ARID1A ARID domain-containing protein in Gallus gallus

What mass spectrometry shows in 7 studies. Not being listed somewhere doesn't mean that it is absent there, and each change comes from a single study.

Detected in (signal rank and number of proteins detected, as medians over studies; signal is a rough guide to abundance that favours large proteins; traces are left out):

bursa of Fabricius (Gallus gallus with Reticuloendotheliosis virus)  rank 1200 of 5600 (1 study)
DT40 cells  rank 1600 of 5100 (2 studies, 1100 to 2000)
chondrogenic micromass culture  rank 2300 of 5900 (1 study)
midbrain  rank 2600 of 5800 (1 study)
brain  rank 3700 of 6300 (1 study)

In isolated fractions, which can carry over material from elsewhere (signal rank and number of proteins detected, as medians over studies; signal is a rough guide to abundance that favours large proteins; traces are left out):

DT40 cells, chromatin  rank 980 of 4200 (1 study)

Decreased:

day 6 vs day 1 of chondrogenic culture [chondrogenic micromass cultures from chicken embryonic limb bud chondroprogenitor cells]: 2.7x (n=3)

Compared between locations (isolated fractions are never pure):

migrasomes (collagen) vs cell body [Gallus gallus embryo cells]: 1.7x lower (n=3)
migrasomes (trypsin) vs cell body [Gallus gallus embryo cells]: 1.5x lower (n=2)